## IFI30 (IFI30 lysosomal thiol reductase) in Equus caballus

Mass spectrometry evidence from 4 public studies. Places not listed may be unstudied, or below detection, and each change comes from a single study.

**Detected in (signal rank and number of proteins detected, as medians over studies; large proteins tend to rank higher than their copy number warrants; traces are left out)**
  yolk sac fluid | #140 of 660 (1 study)
  superficial digital flexor tendon | #580 of 4600 (1 study)
  synovial fluid | #350 of 670 (1 study)
  common digital extensor tendon | #870 of 3800 (1 study)
  deep digital flexor tendon | #1300 of 3900 (1 study)
  myofibroblasts | #1400 of 3200 (1 study)

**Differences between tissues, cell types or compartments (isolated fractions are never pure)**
  Equus caballus; deep digital flexor tendon vs common digital extensor tendon: 1.6× lower (n=19)
  Equus caballus; superficial digital flexor tendon vs common digital extensor tendon: 1.5× higher (n=19)